**Drosophila melanogaster Carnosine N-methyltransferase unmet (unmet) [Q9I7X6]**

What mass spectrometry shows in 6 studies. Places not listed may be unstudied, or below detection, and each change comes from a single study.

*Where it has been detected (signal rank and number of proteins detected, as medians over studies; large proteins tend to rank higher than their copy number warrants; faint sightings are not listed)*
preblastoderm embryo extract  rank 800 of 2500 (1 study)
embryo  rank 1000 of 1600 (1 study)
larva  rank 2500 of 5100 (2 studies, 1700 to 3300)
S2R+ cells  rank 2400 of 4200 (1 study)
prepupa  rank 4200 of 6900 (1 study)

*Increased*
wing imaginal discs of third-instar larvae of Drosophila melanogaster; additional heterozygous Xrp1 M2-73 mutation vs RpS3 heterozygous mutant alone: 3.5× (n=3)

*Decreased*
wing imaginal discs of third-instar larvae of Drosophila melanogaster; RpS3 heterozygous mutant vs wild type: 2.9× (n=3)